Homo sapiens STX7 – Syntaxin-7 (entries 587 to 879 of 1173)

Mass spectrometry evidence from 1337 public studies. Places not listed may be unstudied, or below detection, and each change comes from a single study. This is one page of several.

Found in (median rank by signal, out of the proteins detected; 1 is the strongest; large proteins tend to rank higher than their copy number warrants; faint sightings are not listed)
- CD8+ T cells	rank 1400 of 2100 (1 study)
- OCI-AML3 cells	rank 2200 of 5200 (2 studies, 1900 to 2400)
- glioblastoma stem cells	rank 1600 of 2900 (2 studies, 1400 to 1800)
- liver	rank 2100 of 4800 (17 studies, middle half 1700 to 2400)
- SUM159PT cells	rank 2300 of 5600 (6 studies, 860 to 3100)
- CHLA-266 cells	rank 1600 of 2700 (1 study)
- osteoblasts	rank 2600 of 7100 (1 study)
- HFFF-TERT fibroblasts (Homo sapiens with human cytomegalovirus)	rank 2600 of 7300 (1 study)
- HSMM-C3 cells	rank 2000 of 4100 (1 study)
- H226 cells	rank 1700 of 3100 (1 study)
- Huh7 cells (Homo sapiens with Severe acute respiratory syndrome coronavirus 2)	rank 2300 of 5900 (2 studies, 2300 to 2400)
- RPMI-8226 cells	rank 2400 of 6200 (2 studies, 2400 to 2500)
- 22Rv1 cells	rank 2200 of 5200 (7 studies, 970 to 3900)
- bone marrow plasma cells	rank 2200 of 4900 (2 studies, 1500 to 2800)
- pancreatic stroma	rank 1400 of 2000 (1 study)
- stem cell-derived cerebral organoids	rank 2300 of 5600 (1 study)
- A549 cells (Homo sapiens with Severe acute respiratory syndrome coronavirus 2)	rank 2100 of 4500 (3 studies, 1300 to 2500)
- A549 cells	rank 2500 of 6700 (20 studies, middle half 1700 to 3000)
- SNU-423 cells	rank 2500 of 6600 (1 study)
- PNT1A cells	rank 2300 of 5300 (1 study)
- 3D bone model	rank 1800 of 3300 (1 study)
- fibroblasts	rank 2400 of 5700 (6 studies, 860 to 3500)
- metastatic tumor	rank 1400 of 2100 (1 study)
- SupT1 cells	rank 1500 of 2300 (1 study)
- epidermis of skin equivalent	rank 1900 of 3700 (1 study)
- DKFZ-BT66 cells	rank 2400 of 5700 (1 study)
- OE19 cells	rank 1800 of 3200 (1 study)
- SGBS preadipocytes	rank 1600 of 2600 (1 study)
- MCF-7 cells	rank 2200 of 4800 (26 studies, middle half 1600 to 2500)
- KM12SM cells	rank 2600 of 6700 (1 study)
- A2780 cells	rank 2700 of 7300 (3 studies, 2100 to 2900)
- U937 cells	rank 2300 of 5400 (6 studies, 1300 to 2800)
- U2OS cells	rank 2200 of 4800 (18 studies, middle half 1700 to 2500)
- VCaP cells	rank 2500 of 6300 (2 studies, 1900 to 3100)
- SK-N-BE(2)-C cells	rank 2200 of 4700 (1 study)
- H4 cells	rank 2300 of 5100 (1 study)
- skeletal muscle	rank 1800 of 3200 (5 studies, 920 to 2300)
- T cells	rank 2100 of 4400 (5 studies, 1200 to 2600)
- embryonic stem cells	rank 2700 of 7100 (6 studies, 1200 to 3800)
- metastatic pancreatic ductal adenocarcinoma tumor	rank 2700 of 7000 (1 study)
- H1688 cells	rank 1500 of 2200 (1 study)
- A375R cells	rank 2400 of 5600 (1 study)
- bronchial epithelial cells	rank 2000 of 3700 (3 studies, 670 to 2100)
- MEL202 R625G-DEG cells	rank 2900 of 7900 (1 study)
- 786-O cells	rank 1500 of 2200 (1 study)
- THP-1 cells (Homo sapiens with Semliki Forest virus)	rank 2300 of 4900 (1 study)
- KM12C cells	rank 2700 of 6800 (1 study)
- SW620 cells	rank 2700 of 6700 (4 studies, 2100 to 3600)
- SEM cells	rank 3000 of 8100 (1 study)
- Huh7 cells (Homo sapiens with MERS coronavirus)	rank 2700 of 6900 (1 study)
- LM3 cells	rank 2400 of 5300 (1 study)
- WaGa cells (Homo sapiens with Merkel cell polyomavirus)	rank 2100 of 4200 (1 study)
- endothelial cells	rank 2200 of 4300 (1 study)
- SF188 cells	rank 1700 of 2800 (1 study)
- HFFF-TERT fibroblasts (Homo sapiens with Human betaherpesvirus 5)	rank 2900 of 7800 (1 study)
- BxPC-3 cells	rank 1600 of 2400 (1 study)
- T47D cells	rank 2300 of 4700 (6 studies, 1100 to 3400)
- pancreas	rank 1700 of 2600 (5 studies, 850 to 2900)
- fibroblasts (Homo sapiens with human cytomegalovirus)	rank 2700 of 6600 (1 study)
- Hs 578T cells	rank 2500 of 5600 (2 studies, 1700 to 3300)
- HPNE cells	rank 2300 of 4900 (1 study)
- hematopoietic stem cells	rank 2000 of 3500 (1 study)
- naive pluripotent stem cells	rank 2200 of 4300 (1 study)
- iPSC-derived cardiac cells	rank 2800 of 6800 (1 study)
- LNCaP AI cells	rank 2800 of 6700 (1 study)
- A549 cells (Homo sapiens with Human adenovirus C serotype 5)	rank 2500 of 5600 (1 study)
- SCC61 cells	rank 1900 of 3300 (1 study)
- N/TERT keratinocytes	rank 2300 of 4700 (1 study)
- renal proximal tubular epithelial cells	rank 2900 of 7500 (1 study)
- KG-1a cells	rank 2600 of 6000 (1 study)
- LNCaP cells	rank 2600 of 6000 (5 studies, 1400 to 3900)
- Expi293F cells	rank 2000 of 3400 (1 study)
- SIG-M5 cells	rank 2600 of 5800 (1 study)
- DU145 cells	rank 2700 of 6200 (2 studies, 2000 to 3400)
- HPAC cells	rank 2700 of 6100 (1 study)
- HT-1080 cells	rank 2800 of 6600 (4 studies, 1200 to 3800)
- pancreatic cancer cells	rank 2700 of 6300 (3 studies, 580 to 4300)
- occipital artery	rank 2200 of 4200 (1 study)
- meninges	rank 1800 of 2800 (2 studies, 1500 to 2100)
- KBM-7 cells	rank 3000 of 7500 (1 study)
- Capan-2 cells	rank 2400 of 4900 (1 study)
- BT-20 cells	rank 2700 of 6000 (2 studies, 2300 to 3100)
- renal proximal tubular epithelial cells (Homo sapiens with BK polyomavirus)	rank 3000 of 7500 (1 study)
- nasal epithelium ALI culture (Homo sapiens with Severe acute respiratory syndrome coronavirus 2)	rank 2300 of 4300 (1 study)
- AML blasts	rank 2700 of 5800 (2 studies, 1400 to 4000)
- LM2 cells	rank 3000 of 7400 (1 study)
- A375 cells	rank 2700 of 6000 (10 studies, middle half 2400 to 2900)
- limbal epithelial stem cells	rank 2300 of 4100 (1 study)
- Hs 766T cells	rank 1800 of 2700 (1 study)
- AsPC-1 cells	rank 2300 of 4000 (3 studies, 1300 to 2600)
- 1BR3-hTERT cells	rank 3100 of 7400 (1 study)
- CD4+ CAR-T cells	rank 2600 of 5100 (1 study)
- GAMG cells	rank 3000 of 7000 (2 studies, 2200 to 3800)
- BE(2)-C cells	rank 2700 of 5400 (2 studies, 2400 to 3000)
- trophectoderm stem cells	rank 2000 of 3000 (1 study)
- RKO cells	rank 2800 of 5900 (7 studies, 1500 to 3900)
- NCI-H1975 cells	rank 3200 of 7900 (1 study)
- temporal artery	rank 2400 of 4200 (1 study)
- TIG-3 cells	rank 3000 of 6700 (1 study)
- A431 cells	rank 2900 of 6200 (4 studies, 1500 to 4300)
- hepatocyte spheroids	rank 2000 of 3100 (1 study)
- TEX cells	rank 3000 of 6800 (1 study)
- A-498 cells	rank 2700 of 5300 (2 studies, 2100 to 3400)
- iPSC-derived myoblasts	rank 2800 of 5700 (1 study)
- 2102Ep cells	rank 2100 of 3200 (1 study)
- MRC-5 cells (Homo sapiens with Simian adenovirus Y25 with Severe acute respiratory syndrome coronavirus 2)	rank 2900 of 5900 (1 study)
- liver spheroids	rank 2900 of 5900 (1 study)
- colorectal cancer organoids	rank 3000 of 6300 (2 studies, 2500 to 3500)
- MRC-5 cells	rank 2600 of 4700 (2 studies, 2300 to 2800)
- T-ALL cells	rank 3300 of 7500 (1 study)
- OECM-1 cells	rank 3100 of 6700 (1 study)
- Panc 10.05 cells	rank 2800 of 5500 (1 study)
- RH36 cells	rank 2500 of 4300 (1 study)
- QBI-293 cells	rank 3200 of 7000 (1 study)
- tumor pericytes	rank 2900 of 5600 (1 study)
- nasal epithelium ALI culture	rank 2500 of 4300 (1 study)
- MIA PaCa-2 cells	rank 2800 of 5200 (11 studies, middle half 1900 to 3000)
- PeTa cells	rank 2400 of 3700 (1 study)
- A549 cells (Homo sapiens with Simian adenovirus Y25 with Severe acute respiratory syndrome coronavirus 2)	rank 3100 of 6400 (1 study)
- urothelial tumor cells	rank 2400 of 3700 (1 study)
- lymphoma cell lines	rank 3700 of 9100 (1 study)
- A549 cells (Homo sapiens with Influenza B virus)	rank 2900 of 5300 (1 study)
- fibroblasts (Homo sapiens with Murine respirovirus)	rank 3400 of 7300 (1 study)
- pelvis bone marrow	rank 2900 of 5500 (1 study)
- A549-hACE2 cells (Homo sapiens with Severe acute respiratory syndrome coronavirus 2)	rank 3200 of 6700 (1 study)
- OVSAHO cells	rank 2800 of 5000 (1 study)
- hepatic stellate cells	rank 3200 of 6400 (1 study)
- SK-N-BE(2) cells (Homo sapiens with Human alphaherpesvirus 3)	rank 3000 of 5600 (1 study)
- A549-ACE2 cells	rank 3000 of 5700 (3 studies, 2400 to 3500)
- BLM cells	rank 3500 of 7700 (1 study)
- A549-hACE2 cells	rank 3300 of 6700 (1 study)
- primary hepatocytes	rank 2900 of 5400 (2 studies, 2400 to 3500)
- UM-UC-3 cells	rank 2600 of 4100 (2 studies, 1900 to 3300)
- MDA-MB-415 cells	rank 2500 of 4000 (1 study)
- A549 cells (Homo sapiens with Influenza A virus)	rank 3700 of 8600 (3 studies, 2800 to 5000)
- urothelial tumoroids	rank 2500 of 3800 (1 study)
- SH-SY5Y cells	rank 3500 of 7500 (9 studies, middle half 2700 to 4100)
- NT2-D1 cells	rank 2800 of 4800 (1 study)
- cancer cell lines	rank 3400 of 6900 (2 studies, 2200 to 4600)
- cultured adipocytes	rank 3200 of 6000 (1 study)
- C-28/I2 cells	rank 2600 of 3800 (1 study)
- bladder cancer cell lines	rank 2900 of 4900 (1 study)
- sperm	rank 3000 of 5000 (4 studies, 1400 to 3500)
- fibroblasts (Homo sapiens with Human betaherpesvirus 5)	rank 3500 of 6900 (1 study)
- nasal mucosa	rank 2700 of 4000 (1 study)
- HCC1937 cells	rank 2700 of 4100 (1 study)
- skull bone marrow	rank 2800 of 4300 (1 study)
- intracellular in epithelial cells (Pseudomonas aeruginosa with Homo sapiens)	rank 2800 of 4200 (1 study)
- A549-ACE2 cells (Homo sapiens with Severe acute respiratory syndrome-related coronavirus)	rank 3300 of 5700 (1 study)
- iPSC-derived astrocytes (Homo sapiens with JC polyomavirus)	rank 3800 of 7600 (1 study)
- cultured cancer cells	rank 4000 of 8300 (1 study)
- MOLT-4 cells	rank 3300 of 5600 (2 studies, 3200 to 3400)
- A549-ACE2 cells (Homo sapiens with Severe acute respiratory syndrome coronavirus 2)	rank 3300 of 5700 (3 studies, 2400 to 3400)
- SK-MEL-147 cells	rank 4000 of 8000 (1 study)
- cultured breast cell line	rank 3800 of 6900 (1 study)
- SW1990 cells	rank 3800 of 7000 (1 study)
- HFFF2 cells (Homo sapiens with Human betaherpesvirus 5)	rank 3800 of 6800 (1 study)
- HFFF2 cells	rank 3800 of 6700 (1 study)
- HCCLM3 cells	rank 3500 of 5800 (1 study)
- memory T cells	rank 3400 of 5500 (1 study)
- OCI-Ly1 cells	rank 4100 of 7900 (1 study)
- NCI-H660 cells	rank 4600 of 9500 (1 study)
- CD4+CCR6+ T cells	rank 3400 of 5000 (1 study)
- liver sinusoidal endothelial cells	rank 4000 of 6800 (1 study)
- HaCaT cells (Homo sapiens with Human alphaherpesvirus 1)	rank 3700 of 5800 (1 study)
- giant cell tumor of bone cells	rank 4100 of 7000 (1 study)
- vertebra bone marrow	rank 3700 of 5400 (1 study)
- KM12L4a cells	rank 3800 of 5600 (1 study)
- osteosarcoma cells	rank 4300 of 7100 (1 study)
- NCI-H929 cells	rank 4800 of 8500 (1 study)
- GP2d cells	rank 4100 of 6200 (1 study)
- THP-1 macrophages (Homo sapiens with Vaccinia virus)	rank 4500 of 7200 (1 study)
- hESC-derived organoids	rank 4700 of 7200 (1 study)
- JJN-3 cells	rank 5300 of 8400 (1 study)

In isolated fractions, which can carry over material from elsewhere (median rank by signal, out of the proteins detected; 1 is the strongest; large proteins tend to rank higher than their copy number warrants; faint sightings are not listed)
- A549 cells, late endosomes (Homo sapiens with Influenza A virus)	rank 71 of 7200 (1 study)
- K562 cells, lysosomes	rank 73 of 3700 (1 study)
- ARPE-19 cells, late endosomes	rank 66 of 2400 (1 study)
- ARPE-19 cells, early endosomes	rank 82 of 2600 (1 study)
- A549 cells, early endosomes (Homo sapiens with Influenza A virus)	rank 140 of 7400 (1 study)
- HEK293T cells, lysosomes	rank 92 of 2700 (1 study)
- P493-6 cells, membranes	rank 120 of 2700 (1 study)
- activated naive B cells, membranes	rank 46 of 290 (1 study)
- rhabdomyosarcoma cells, membranes	rank 180 of 4500 (1 study)
- MRC-5 cells, membranes	rank 170 of 2800 (1 study)
- SH-SY5Y cells, plasma membrane	rank 220 of 4600 (1 study)
- NB-EBC1 cells, plasma membrane	rank 240 of 5000 (1 study)
- MDA-MB-231 cells, membranes	rank 240 of 4300 (1 study)
- OMM2.5 cells, extracellular vesicles	rank 160 of 1600 (1 study)
- red blood cells, membranes	rank 140 of 1100 (1 study)
- myoblasts, membranes	rank 240 of 3000 (1 study)
- lung adenocarcinoma cell lines, membranes	rank 210 of 2200 (1 study)
- activated naive B cells, organelles	rank 98 of 470 (1 study)
- NGP cells, plasma membrane	rank 410 of 5500 (1 study)
- hippocampus, lysis buffer extract	rank 370 of 4300 (1 study)
- Kelly cells, plasma membrane	rank 330 of 3400 (1 study)
- hippocampus, RIPA buffer extract	rank 380 of 4200 (1 study)
- K562 cells, mitochondria insoluble fraction	rank 310 of 2700 (1 study)
- IMR-90 cells, lysosomes	rank 230 of 1300 (1 study)
- IMR-5 cells, plasma membrane	rank 450 of 4500 (1 study)
- aortic valve, extracellular vesicles	rank 210 of 900 (1 study)
- HL-60 cells, SMA-resistant membranes	rank 260 of 1400 (1 study)
- HEK293 cells, exported nanoparticle-condensate complexes	rank 360 of 2500 (1 study)
- stomach, ultrafiltrate below 10 kDa	rank 300 of 1700 (1 study)
- PC-3 cells, extracellular vesicles	rank 190 of 670 (1 study)
- Caco-2 cells, membranes	rank 390 of 2600 (1 study)
- K562 cells, lysosomal insoluble fraction	rank 460 of 3600 (1 study)
- U2OS cells, mitochondrial membranes	rank 470 of 3600 (1 study)
- blood plasma, extracellular vesicles	rank 350 of 2000 (4 studies, 210 to 620)
- NLF cells, plasma membrane	rank 520 of 4300 (1 study)
- iPSC-derived motor neurons, synaptosomes	rank 470 of 3300 (1 study)
- HEK293F cells, microsomes	rank 530 of 3500 (1 study)
- bone marrow, extracellular vesicles	rank 280 of 950 (1 study)
- glioblastoma cells, mitochondria-associated membranes	rank 800 of 7500 (1 study)
- pancreatic cancer cell lines, nucleus	rank 500 of 2800 (1 study)
- C91/PL cells, virions (Homo sapiens with Human T-lymphotropic virus 1)	rank 430 of 2100 (1 study)
- Expi293F cells, extracellular vesicles	rank 510 of 2900 (1 study)
- bone marrow mesenchymal stromal cells, culture medium	rank 420 of 1900 (1 study)
- substantia nigra, neuromelanin granules	rank 400 of 1800 (1 study)
- SHEP21N cells, membranes	rank 540 of 3200 (1 study)
- amniotic fluid, extracellular vesicles	rank 570 of 3400 (3 studies, 500 to 1200)
- lung, extracellular vesicles	rank 430 of 1800 (1 study)
- virions (Human betaherpesvirus 5 with Homo sapiens)	rank 430 of 1800 (1 study)
- N/TERT keratinocytes, cell surface	rank 550 of 2800 (1 study)
- breast adipose tissue, extracellular vesicles	rank 510 of 2300 (1 study)
- engineered vascular tissue, soluble extract	rank 980 of 8100 (1 study)
- HEK293 cells, mitochondria	rank 640 of 3400 (5 studies, 380 to 1600)
- metastatic melanoma tissue, extracellular vesicles	rank 860 of 6000 (1 study)
- adipocytes, mitochondria	rank 500 of 2000 (1 study)
- LS1034 cells, culture medium	rank 850 of 5700 (1 study)
- fetal cortex cerebroids, insoluble extracellular matrix fraction	rank 580 of 2500 (1 study)
- ascites, extracellular vesicles	rank 640 of 2900 (1 study)
- white matter, extracellular vesicles	rank 700 of 3500 (1 study)
- HCT116 cells, membranes	rank 660 of 3100 (2 studies, 600 to 720)
- MDA-MB-231 cells, extracellular vesicles	rank 550 of 2000 (1 study)
- foreskin fibroblasts, cytoplasm	rank 940 of 5900 (1 study)
- HEK293T cells, extracellular vesicles	rank 600 of 2300 (4 studies, 580 to 720)
- platelets, secretome	rank 550 of 1900 (1 study)
- retina, RIPA buffer extract	rank 860 of 4600 (1 study)
- neuroblastoma xenograft, plasma membrane	rank 840 of 4300 (1 study)
- virions (Zaire ebolavirus with Homo sapiens)	rank 740 of 3300 (1 study)
- SK-N-BE(2)-C cells, plasma membrane	rank 910 of 4900 (1 study)
- iPSC-derived astrocytes, extracellular vesicles (Homo sapiens with JC polyomavirus)	rank 800 of 3600 (1 study)
- fetal cortex cerebroids, cellular CHAPS-soluble fraction	rank 690 of 2700 (1 study)
- PNT2 cells, membranes	rank 740 of 3000 (1 study)
- urine, extracellular vesicles	rank 670 of 2300 (2 studies, 510 to 840)
- SW480 cells, culture medium	rank 1000 of 5100 (1 study)
- SK-BR-3 cells, membranes	rank 710 of 2500 (1 study)
- SK-N-AS cells, plasma membrane	rank 950 of 4400 (1 study)
- vascular smooth muscle cells, extracellular vesicles	rank 900 of 3900 (1 study)
- HEK293F cells, cytoplasm	rank 1100 of 5700 (1 study)
- myotubes, culture medium	rank 730 of 2500 (1 study)
- iPSC-derived astrocytes, extracellular vesicles	rank 890 of 3600 (1 study)
- pancreatic cancer cell lines, cell surface	rank 900 of 3600 (1 study)
- BEAS-2B cells, cytoplasm	rank 930 of 3800 (1 study)
- PANC-1 cells, culture medium	rank 830 of 2800 (1 study)
- LAPC-4 cells, extracellular vesicles	rank 1200 of 5600 (1 study)
- retina, lysis buffer extract	rank 1000 of 4400 (1 study)
- Huh7 cells, cytoplasm	rank 1200 of 5700 (1 study)
- induced pluripotent stem cells, mitochondria-enriched membranes	rank 950 of 3300 (1 study)
- NBL-S cells, plasma membrane	rank 1200 of 4800 (1 study)
- IMR-90 cells, soluble fraction	rank 1400 of 7100 (1 study)
- HEK293 cells, soluble fraction	rank 1100 of 4300 (1 study)
- PC-3 cells, membranes	rank 1200 of 4600 (1 study)
- fibroblasts, organelles	rank 1400 of 6700 (1 study)
- angular gyrus, sarkosyl-insoluble fraction	rank 1500 of 7500 (1 study)
- fibroblasts, organelles (Homo sapiens with Murine respirovirus)	rank 1500 of 6700 (1 study)
- HEK293T cells, microsomes	rank 1400 of 5600 (1 study)
- cerebral cortex, microvessels	rank 1500 of 6100 (1 study)
- cerebral cortex, synaptoneurosomes	rank 1400 of 5400 (1 study)
- IMR-90 cells, insoluble fraction	rank 1800 of 7300 (1 study)

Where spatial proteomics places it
- Golgi apparatus, including endosome and lysosome	HCC827 cells, MCF7 cells, NCI-H322 cells, U251 cells
- endosome	U2OS cells
- cytoplasm (UniProt gives early endosome membrane)	MRC-5 cells

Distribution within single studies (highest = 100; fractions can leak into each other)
- skin cancer cell lines 100, biliary tract cancer cell lines 69, central nervous system cancer cell lines 67, upper aerodigestive tract cancer cell lines 61, down to autonomic ganglia cancer cell lines 18
- hCMEC/D3 cells plasma membrane 100, hCMEC/D3 cells crude membranes 75, HBMEC/ciB cells plasma membrane 51, HBMEC/ciB cells crude membranes 38
- BT-549 cells 100, SK-BR-3 cells 87, LCC2 cells 81, HCC1954 cells 81, down to HCC1569 cells 49
- cortical neurons 100, neural progenitor cells 26, induced pluripotent stem cells 18
- foreskin fibroblasts 100, embryoid bodies 54, induced pluripotent stem cells 47
- HT-29 cells 100, induced pluripotent stem cells 60, RKO cells 33
- foreskin fibroblasts 100, embryoid bodies 82, embryonic stem cells 55
- embryoid bodies 100, foreskin fibroblasts 77, embryonic stem cells 55
- UT-7 cells 100, OCI-AML2 cells 98, Kasumi-1 cells 86, ME-1 cells 83, down to SIG-M5 cells 30
- SK-MEL-1 cells 100, SK-MEL-3 cells 72, SH-4 cells 52, G-361 cells 48, down to A375 cells 7
- 380 cells 100, MN-60 cells 75, Kasumi-10 cells 64, COG-LL-394h cells 64, down to 697 cells 12
- foreskin fibroblasts 100, embryonic stem cells 53, 2102Ep cells 28
- HUVEC 100, iPSC-derived endothelial cells 50, induced pluripotent stem cells 30
- fractions of trophectoderm stem cells: nanovesicles 100, extracellular vesicles 71, whole 47
- Jurkat cells 100, HEK293T cells 80, CAL-33 cells 58, SK-N-AS cells 34
- RPE1 cells 100, U2OS cells 80, HCT116 cells 68, HEK293T cells 57
- SNU-387 cells 100, HLE cells 58, Huh7 cells 46, Hep3B cells 41, down to HuH-6 cells 12
- SK-MEL-2 cells 100, NCI-H2030 cells 51, K562 cells 51, LPS141 cells 39, down to SK-MEL-147 cells 22
- AsPC-1 cells 100, HPAC cells 88, PANC-1 cells 88, Panc 10.05 cells 75, down to MIA PaCa-2 cells 32
- SNU-387 cells 100, HLE cells 59, Huh7 cells 47, Hep3B cells 41, down to Huh-6 cells 13